**rRNA 2'-O-methyltransferase fibrillarin (fib-1) in Caenorhabditis elegans**

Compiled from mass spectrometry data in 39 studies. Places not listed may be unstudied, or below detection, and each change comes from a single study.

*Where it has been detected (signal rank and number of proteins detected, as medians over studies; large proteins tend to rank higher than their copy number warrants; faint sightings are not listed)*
* gonad; #47 of 2500 (1 study)
* whole body; #170 of 4900 (10 studies, middle half 140 to 220)
* L4 larva; #170 of 3800 (2 studies, 160 to 170)
* whole animal; #180 of 4300 (5 studies, 130 to 230)
* adult worm; #150 of 2100 (1 study)
* gravid adult; #200 of 3400 (1 study)
* whole organism; #220 of 4100 (6 studies, 84 to 450)
* larva; #220 of 3300 (1 study)
* young adult; #220 of 3000 (4 studies, 120 to 530)
* germline; #120 of 720 (1 study)
* whole body (Caenorhabditis elegans with Salmonella enterica); #100 of 320 (1 study)
* intestine; #300 of 2100 (1 study)
* whole worm; #270 of 1400 (1 study)
* dauer larva; #410 of 3100 (1 study)
* embryo; #600 of 1900 (1 study)

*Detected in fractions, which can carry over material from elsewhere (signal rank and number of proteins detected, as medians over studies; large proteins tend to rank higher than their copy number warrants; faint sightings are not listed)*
* whole animal, insoluble fraction; #110 of 3900 (1 study)
* whole animal, polysomes; #120 of 2900 (1 study)
* L4 larva, mitochondria; #250 of 5900 (1 study)
* whole-animal lysate, insoluble fraction; #230 of 2700 (1 study)
* larva, soluble fraction; #170 of 790 (1 study)
* whole-animal lysate, soluble fraction; #590 of 4000 (1 study)

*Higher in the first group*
* L3 larvae (exiting dauer) vs dauer larvae — whole daf-2(e1370) mutant Caenorhabditis elegans larvae — 2.3-fold (n=3)
* added Hsp16.2 vs no added chaperone — insoluble fraction of lysate from non-synchronized hsp-17 deletion Caenorhabditis elegans heated at 37 °C — 1.7-fold (n=4)
* ncl-1 RNAi vs control RNAi at adult day 2 — whole adult Caenorhabditis elegans worms fed E. coli HT115 — 1.5-fold (n=5)
* ncl-1 RNAi vs control RNAi at adult day 6 — whole adult Caenorhabditis elegans worms fed E. coli HT115 — 2.1-fold (n=5)
* ncl-1 RNAi vs control RNAi at adult day 12 — whole adult Caenorhabditis elegans worms fed E. coli HT115 — 2.9-fold (n=5)
* rpn-6 RNAi vs empty vector RNAi — whole day 5 adult Caenorhabditis elegans worms — quantified only in rpn-6 RNAi (n=3)

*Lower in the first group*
* added Hsp17 vs no added chaperone — soluble fraction of lysate from non-synchronized hsp-17 deletion Caenorhabditis elegans heated at 37 °C — 1.5-fold (n=4)
* added Sip1 vs no added chaperone — insoluble fraction of lysate from non-synchronized hsp-17 deletion Caenorhabditis elegans heated at 37 °C — 1.7-fold (n=4)
* day 5 vs day 1 of adulthood, wild type — whole adult C. elegans worms — 1.8-fold (n=4)
* daf-2(e1370) vs wild type, both at day 15 of adulthood — whole adult C. elegans worms — 1.8-fold (n=4)
* adult day 12 vs adult day 2, both control RNAi — whole adult Caenorhabditis elegans worms fed E. coli HT115 — 1.7-fold (n=5)
* 200 µg/mL silica nanoparticles vs water mock control — whole 4-day-old adult Caenorhabditis elegans EG1285 unc-47p::GFP GABAergic reporter worms — 1.5-fold (n=6)

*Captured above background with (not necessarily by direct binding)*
* unmodified C RNA bait vs beads only — streptavidin bead pull-downs from gravid adult Caenorhabditis elegans lysate — 5.5-fold (n=3)
* gld-1::gfp mRNA pulldown vs no-target control — RNA pull-downs from UV-crosslinked young adult Caenorhabditis elegans lysates — 3.5-fold (n=3)
* GCN-1 pull-down vs N2 control — GFP-Trap pull-downs from Caenorhabditis elegans — 2.3-fold (n=3)
* TEBP-1::3xFLAG IP vs untagged N2 IP — anti-FLAG immunoprecipitates from extracts of young adult Caenorhabditis elegans — 2.7-fold (n=4, technical repeats)

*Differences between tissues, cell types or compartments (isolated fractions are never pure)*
* gonad vs intestine, single-worm tissue — Caenorhabditis elegans — 5.8-fold higher (n=6)
* gonad vs intestine, tissue pooled from five worms — Caenorhabditis elegans — 2.7-fold higher (n=4)
* gonad vs intestine — Caenorhabditis elegans — 4.1-fold higher (n=3)